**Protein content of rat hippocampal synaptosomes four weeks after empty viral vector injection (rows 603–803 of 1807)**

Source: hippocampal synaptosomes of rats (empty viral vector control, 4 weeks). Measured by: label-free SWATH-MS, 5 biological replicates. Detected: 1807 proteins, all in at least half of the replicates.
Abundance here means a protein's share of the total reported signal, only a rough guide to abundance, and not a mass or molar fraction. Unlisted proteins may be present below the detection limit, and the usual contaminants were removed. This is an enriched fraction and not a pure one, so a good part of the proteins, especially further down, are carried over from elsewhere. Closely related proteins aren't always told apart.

• Lasp1 [Q99MZ8] [0.027%]
• Tpp2 [Q64560] [0.027%]
• Ergic1 [F1LU48] [0.027%]
• Slc2a1 [A0A0G2K2S2] [0.027%]
• Hsdl1 [Q4V8B7] [0.027%]
• Psma4 [P21670] [0.027%]
• Ogdhl [D3ZQD3] [0.027%]
• Slc24a2 [O54701] [0.027%]
• Rock2 [F1LQT3] [0.027%]
• Ogt [G3V6F4] [0.027%]
• Tst [P24329] [0.027%]
• Rpl14 [B5DEM5] [0.027%]
• Eef1d [Q68FR9] [0.027%]
• Ndufa6 [D4A3V2] [0.027%]
• Impa1 [F1M978] [0.026%]
• Mt-nd5 [P11661] [0.026%]
• Pkp4 [F1M2K6] [0.026%]
• Mt-nd1 [P03889] [0.026%]
• Vapb [Q9Z269] [0.026%]
• Myl6 [B2GV99] [0.026%]
• Vat1 [Q3MIE4] [0.026%]
• Akr1b1 [P07943] [0.026%]
• Hspa4l [F7F2F3] [0.026%]
• Afg3l2 [F1LN92] [0.026%]
• Q5RJN0 [0.026%]
• Ank3 [O70511] [0.026%]
• LOC102547604 [A0A0G2K7W6] [0.025%]
• Vamp1 [Q63666] [0.025%]
• Ncald [Q5PQN0] [0.025%]
• Aqp4 [P47863] [0.025%]
• Dync1li2 [Q5D023] [0.025%]
• Coro1c [G3V624] [0.025%]
• A0A0G2KAL9 [0.025%]
• F1LQ14 [0.025%]
• Pafah1b1 [P63004] [0.025%]
• Dnaja3 [G3V6I5] [0.025%]
• Prnp [P13852] [0.025%]
• Ptk2b [P70600] [0.025%]
• Snx3 [Q5U211] [0.025%]
• Dpysl4 [F1LNT0] [0.025%]
• Cnrip1 [Q5M7A7] [0.025%]
• Cdh13 [Q8R490] [0.024%]
• Atp1b3 [Q63377] [0.024%]
• Kyat3 [Q58FK9] [0.024%]
• Kit [Q63116] [0.024%]
• Ahcy [P10760] [0.024%]
• Armc10 [B1WBW4] [0.024%]
• Rdh14 [D3ZUY0] [0.024%]
• Abr [A0A0G2JTR4] [0.024%]
• Atad1 [Q505J9] [0.024%]
• Cnksr2 [Q9Z1T4] [0.024%]
• Rpl24 [P83732] [0.024%]
• Cisd1 [B0K020] [0.024%]
• Ly6h [F1LNW6] [0.024%]
• Hyou1 [Q6P136] [0.024%]
• Rab5a [M0RC99] [0.024%]
• Adam23 [D3ZT36] [0.023%]
• Cndp2 [Q6Q0N1] [0.023%]
• Rab27a [P23640] [0.023%]
• Dnaja2 [Q5M9H7] [0.023%]
• Gmfb [Q63228] [0.023%]
• Dbt [B2GV15] [0.023%]
• Ampd2 [Q02356] [0.023%]
• Rap1b [Q62636] [0.023%]
• A0A0G2QC06 [0.023%]
• F1LT36 [0.023%]
• Dlg1 [F1LNM0] [0.023%]
• Get3 [G3V9T7] [0.023%]
• Prrt1 [Q6MG82] [0.023%]
• Lancl2 [Q68FQ9] [0.023%]
• Rps25l2 [A0A0H2UHU0] [0.023%]
• Q3ZAU6 [0.023%]
• Cdh2 [G3V803] [0.023%]
• Cttn [D3ZGE6] [0.022%]
• Pdcd6ip [Q9QZA2] [0.022%]
• Ddah1 [O08557] [0.022%]
• Ugp2 [Q4V8I9] [0.022%]
• Abcb8 [Q5RKI8] [0.022%]
• Hprt1 [P27605] [0.022%]
• Cyrib [B2GUZ9] [0.022%]
• G3V881 [0.022%]
• Ppt1 [P45479] [0.022%]
• Dlgap3 [G3V7T8] [0.022%]
• Sh3gl3 [O35180] [0.022%]
• Srgap3 [F1M5M9] [0.022%]
• C2cd2l [Q5U2P5] [0.022%]
• Arhgap1 [D4A6C5] [0.022%]
• Prkar2b [P12369] [0.022%]
• Decr1 [G3V734] [0.022%]
• Ppp1r7 [Q5HZV9] [0.022%]
• Slc32a1 [O35458] [0.022%]
• Olfm1 [Q62609] [0.022%]
• Rpl22 [Q6PDV8] [0.022%]
• Rpl18a [P62718] [0.022%]
• Actr1a [P85515] [0.022%]
• Gpr158 [A0A0A0MY13] [0.022%]
• Rab1b [G3V6H0] [0.021%]
• Mog [Q6MFX9] [0.021%]
• Rph3a [F1LPB9] [0.021%]
• Dmxl2 [F1M3W5] [0.021%]
• Cyp46a1 [F7EN52] [0.021%]
• Tuba8 [Q6AY56] [0.021%]
• Dnpep [Q4V8H5] [0.021%]
• S100b [P04631] [0.021%]
• Trio [F1M0Z1] [0.021%]
• Mccc1 [F1LP30] [0.021%]
• Ezr [A0A0G2K890] [0.021%]
• Micu3 [A0A8I6A2H6] [0.021%]
• Cadm1 [A0A5H1ZRU4] [0.021%]
• Ganab [D3ZAN3] [0.021%]
• Chchd6 [D4A7N1] [0.021%]
• Ptpa [B2RYQ2] [0.021%]
• Mmut [D3ZKG1] [0.021%]
• Mtarc1 [D3Z900] [0.021%]
• Vps45 [O08700] [0.021%]
• Dnaja1 [P63036] [0.021%]
• Ptpra [Q66HJ7] [0.021%]
• Kbtbd11 [D4A5J1] [0.02%]
• Psmd2 [Q4FZT9] [0.02%]
• Dctn3 [D4A1B8] [0.02%]
• Wasf3 [M0R7F3] [0.02%]
• Necab2 [F1LQY6] [0.02%]
• Clu [G3V836] [0.02%]
• Pgam5 [G3V9N1] [0.02%]
• Rab27b [Q99P74] [0.02%]
• Reep5 [B2RZ37] [0.02%]
• Sars1 [A0A0G2JZG7] [0.02%]
• Fdxr [P56522] [0.02%]
• Rpn2 [A0A0G2K757] [0.02%]
• Camk2g [P11730] [0.02%]
• A0A0G2K7W7 [0.02%]
• Lta4h [P30349] [0.02%]
• Tollip [A2RUW1] [0.02%]
• Arcn1 [Q66H80] [0.02%]
• Trim2 [D3ZQG6] [0.02%]
• Aars1 [P50475] [0.02%]
• Rgs14 [O08773] [0.02%]
• Fkbp3 [G3V6L9] [0.02%]
• D3ZX87 [0.02%]
• Ndufs5 [B5DEL8] [0.02%]
• Nck2 [D4A3M8] [0.02%]
• Sri [B0BNJ1] [0.02%]
• Rhot1 [A0A0G2K777] [0.02%]
• Smpd3 [O35049] [0.019%]
• Atp5mk [Q9JJW3] [0.019%]
• Gpc1 [Q6P7Q2] [0.019%]
• Ndufa11 [Q80W89] [0.019%]
• Etf1 [Q5U2Q7] [0.019%]
• Arpc3 [B2GV73] [0.019%]
• Pnp [P85973] [0.019%]
• Prkar2a [P12368] [0.019%]
• Bckdhb [A0A0A0MXW1] [0.019%]
• Hadh [Q9WVK7] [0.019%]
• Psma7 [A0A0G2K0W9] [0.019%]
• Pcmt1 [P22062] [0.019%]
• Iqsec1 [A0A0G2JUG7] [0.019%]
• Nucb1 [Q63083] [0.019%]
• Dync1i1 [G3V792] [0.019%]
• Lrrc8a [Q4V8I7] [0.019%]
• Cyb5a [P00173] [0.019%]
• Ola1 [A0JPJ7] [0.019%]
• Tmod2 [P70566] [0.019%]
• Hspa2 [P14659] [0.019%]
• Hpcal1 [P62749] [0.019%]
• Rpl9 [P17077] [0.019%]
• Scrn1 [Q6AY84] [0.018%]
• Itpka [P17105] [0.018%]
• B1WBY5 [0.018%]
• Pip5k1c [F1M8H6] [0.018%]
• Rab35 [Q5U316] [0.018%]
• Hbb-b1 [Q62669] [0.018%]
• Syt7 [Q62747] [0.018%]
• Lrrc4b [P0CC10] [0.018%]
• Cd81 [Q6P9V1] [0.018%]
• Sec23a [B5DFC3] [0.018%]
• Acadvl [Q5M9H2] [0.018%]
• Q6PDV6 [0.018%]
• Nomo1 [D3ZSA9] [0.018%]
• Rtcb [Q6AYT3] [0.018%]
• Dnm3 [Q08877] [0.018%]
• St13 [P50503] [0.018%]
• Mgll [Q8R431] [0.018%]
• Slc25a20 [P97521] [0.018%]
• Asah1 [Q6P7S1] [0.018%]
• Prep [A0A0G2K1M8] [0.018%]
• Smpdl3b [Q4V7D9] [0.018%]
• Stx6 [Q63635] [0.017%]
• Sec31a [G3V699] [0.017%]
• Phyhip [Q568Z9] [0.017%]
• Sec24c [B5DEG8] [0.017%]
• G3bp2 [Q6AY21] [0.017%]
• Pfn2 [D3ZDU5] [0.017%]
• Pnpla8 [D3ZRC4] [0.017%]
• Usp14 [Q5U2N2] [0.017%]
• Epdr1 [Q5XII0] [0.017%]
• Rab5c [B0BNK1] [0.017%]
• Rab33a [D3ZCU8] [0.017%]
• Exoc4 [M0RBF8] [0.017%]
• Gls [P13264] [0.017%]
• Exoc2 [F1LMB9] [0.017%]
• Exog [D3ZTW9] [0.017%]